# Xenopus tropicalis rps10 – Ribosomal protein S10

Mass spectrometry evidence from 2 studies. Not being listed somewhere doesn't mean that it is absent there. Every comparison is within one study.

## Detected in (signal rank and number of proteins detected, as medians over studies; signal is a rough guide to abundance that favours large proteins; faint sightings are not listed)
embryo [no. 360 of 1900 (1 study)]
toe tip with claw [no. 490 of 2100 (1 study)]
toe tip [no. 670 of 2300 (1 study)]
back skin [no. 880 of 2100 (1 study)]

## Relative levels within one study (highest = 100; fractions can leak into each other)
toe tip with claw 100, toe tip 50, back skin 35

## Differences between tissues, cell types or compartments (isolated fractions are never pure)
clawed inner toe tips vs back skin — Xenopus tropicalis — 2.8x higher (n=3)